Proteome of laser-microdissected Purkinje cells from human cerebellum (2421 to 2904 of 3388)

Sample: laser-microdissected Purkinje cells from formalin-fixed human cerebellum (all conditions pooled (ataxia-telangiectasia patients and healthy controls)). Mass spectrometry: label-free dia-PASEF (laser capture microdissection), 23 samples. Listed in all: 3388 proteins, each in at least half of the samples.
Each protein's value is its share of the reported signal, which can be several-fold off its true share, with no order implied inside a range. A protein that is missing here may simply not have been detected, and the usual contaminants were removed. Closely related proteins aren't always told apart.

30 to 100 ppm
AASDHPPT
ABCB1
ABCB10
ABCF2
ABLIM2
ACAA1
ACSBG1
ACSF3
ACTR1B
ACTR3B
ADARB1
ADISSP
AGO1
AGO2
AGPAT5
AJM1
AKAP6
AKAP9
ALKBH5
ANKRD17
AP3B1
APOO
APP
AQR
ARAP1
ARAP2
ARHGAP44
ARHGEF7
ARID1B
ARMC8
ARRB2
ARVCF
ASNS
ASTE1
ATAT1
ATG9A
ATOX1
ATP13A1
ATP1B3
ATP2C1
ATP6AP2
ATP6V1G1
BCAM
BCAT2
BCLAF1
BCR
BDH2
BIN1
BMS1
BPHL
BPNT2
BRD4
BROX
BSCL2
BZW2
C17orf75
C1GALT1
CABP1
CACNA1A
CAMKK2
CAMSAP2
CAMSAP3
CAPG
CAPNS2
CAPZA1
CARS2
CCDC136
CDK16
CDK9
CDS1
CEP170B
CFH
CHD7
CHGB
CIAPIN1
CLINT1
CLSTN1
CLYBL
CMTR1
CNKSR2
CNNM3
COL6A1
COMMD5
COMMD9
CP
CPLX1
CPT2
CRNKL1
CROCC
CSNK1D/CSNK1E
CST1
CST6
CSTF2
CSTF3
CTSA
CTSC
CTSH
CTSZ
CUL2
CUL4A
CUTC
CYP46A1
CYRIB
D2HGDH
DAB2IP
DBN1
DBNL
DCAF7
DDX10
DDX24
DDX47
DGKI
DHTKD1
DIRAS1
DLG3
DMAC2L
DMD
DNAJB12
DNAJC7
DNAJC8
DPP3
DUSP14
DUSP3
DYNC1I2
EBF1
ECI2
ECPAS
EEFSEC
EIF2B2
EIF2B4
ELAVL2
ELP1
ELP3
EMC3
EML2
EPB41
EPM2AIP1
EPS15
ERCC2
ERGIC1
ESYT1
EVPL
EXOSC10
EXOSC2
EXOSC5
FAHD1
FAM107B
FAM98A
FAM98B
FAT2
FBXL16
FBXO41
FDPS
FGF1
FGF2
FHL1
FKBP8
FOCAD
G3BP1
GABRA6
GABRB2
GALNT18
GAMT
GAN
GCC1
GCLM
GDA
GDPD1
GEMIN4
GFER
GGA2
GGPS1
GIPC1
GIT1
GMPPB
GPR89A/GPR89B
GPRC5B
GRIA1
GRSF1
GSTK1
GSTP1
GTF3C1
GTF3C3
GTPBP1
H1-10
HACE1
HEATR1
HECTD4
HERC4
HEXB
HMGCS1
HPCA
HSPA13
HSPBP1
HYI
IBA57
IFIT5
IGHG2
IL36G
IMP3
INPP1
IQGAP1
IRF2BPL
ISOC1
ITGB1
ITM2B
ITSN1
IVL
KCNA3
KCNC1
KCND2
KCNIP4
KIAA0513
KIF14
KIFAP3
KRT7
L2HGDH
LAMA5
LARP4
LCLAT1
LGALS3BP
LGALSL
LGI2
LGI3
LNPEP
LRBA
LRRC4B
LRRFIP1
LSG1
LSM12
LSS
LYPLAL1
MAEA
MANF
MAP2K6
MAPRE1
MCC
MESD
MFF
MFSD10
MIOS
MPG
MRE11
MRPL12
MRPL18
MRPL24
MTA1
MTAP
MYBBP1A
MYL6B
MYO1D
NAA50
NACC1
NAPRT
NBAS
NCAM2
NCBP1
NCK2
NCOA5
NCOA7
NDEL1
NDRG4
NDUFAB1
NDUFAF1
NEBL
NEU2
NFIC
NGEF
NGLY1
NHERF2
NIF3L1
NIPSNAP3A
NKIRAS1
NPHP4
NSUN2
NT5DC2
NUDT4
NUMBL
NUP155
OAS3
ORM1
OSBPL2
OSBPL6
PDCD11
PDE12
PDE6D
PDLIM5
PDPR
PDZD8
PFDN6
PHACTR2
PHPT1
PI4K2A
PIGK
PKP4
PLBD1
PLCD1
PLEKHB1
PLXNA1
PLXNA4
PNPLA4
PNPT1
POLB
POLDIP2
POLG
POLR1C
POLR2B
PPFIA2
PPIH
PPIL3
PPM1A
PPP1R21
PPP2R5E
PPP4C
PPP5C
PPT1
PREB
PRKAG2
PRKAR1B
PRKAR2A
PRP4K
PRPSAP2
PRRT1
PSMB3
PSMD7
PTCD1
PTGES2
PTK2
PTPRD
PTPRE
PUM1
PWP2
QNG1
QPCTL
QSOX1
RAB11FIP2
RAB21
RAB8B
RABGAP1L
RAD21
RANBP1
RAP1GAP
RAP2C
RASA4B/RASA4
RBM5
RBM8A
RCC2
RCN1
RELCH
REXO2
RFC5
RGS6
RHOT2
RINT1
RMND1
RNASE1
RNF123
RNF220
RNMT
RPS27L
RRAGA
RRAGC
RRM2B
RTCA
RTF1
RUFY2
SAE1
SAFB2
SART1
SCN2A
SCP2
SDR9C7
SEC14L2
SEC63
SERPINB13
SERPINB2
SERPINB9
SETD3
SGTB
SH2D3A
SHMT1
SHOC2
SLC1A4
SLC25A6
SLC27A4
SLC3A2
SLC4A10
SLC7A5
SLPI
SLTM
SMARCD1
SMCHD1
SMU1
SNRNP40
SNX17
SNX32
SNX6
SORBS3
SPG7
SPON1
SRP54
SRP72
SRSF5
STAM
STK11IP
STK17B
STK24
STK25
STX12
STXBP3
STXBP6
SULT4A1
TAB1
TADA3
TAPBP
TBC1D4
TBCA
TBCE
TBK1
THNSL1
THOC2
THYN1
TIMM21
TJP1
TK2
TM9SF3
TMED8
TMEM263
TMEM38A
TMSB4X
TNKS1BP1
TNPO1
TNPO3
TNS1
TOMM40L
TP53I3
TRIM26
TRIM32
TRMT10C
TRPM3
TSC2
TSNAX
TTLL12
TUB
TXLNA
TXNRD2
TYMP
UBE2D3
UBE2O
UBE3C
UBR1
UBR3
UFD1
UFSP2
UMPS
UNC119B
UROD
VPS13A
VPS28
VPS39
VPS41
VPS4B
WARS1
WARS2
WASF1
WASHC1/WASH4P/WASH3P/…
WDR11
WDR17
WDR37
WDR48
WDR81
WIPF2
XRCC1
XRN2
YARS2
YBX1
YTHDF3
ZC3H11A
ZFYVE21
ZNF207
ZNF385A
ZPR1
ZW10
ZZEF1